== Synaptotagmin-like protein 5 (Sytl5) in Rattus norvegicus ==

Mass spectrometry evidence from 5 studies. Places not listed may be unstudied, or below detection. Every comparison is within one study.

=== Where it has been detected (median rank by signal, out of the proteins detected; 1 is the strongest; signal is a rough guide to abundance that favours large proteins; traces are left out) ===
  prostate; rank 1900 of 3900 (1 study)
  lateral septum; rank 2100 of 3800 (1 study)
  hippocampus; rank 3400 of 7300 (2 studies, 2700 to 4100)
  neurointermediate lobe of pituitary; rank 4200 of 7000 (1 study)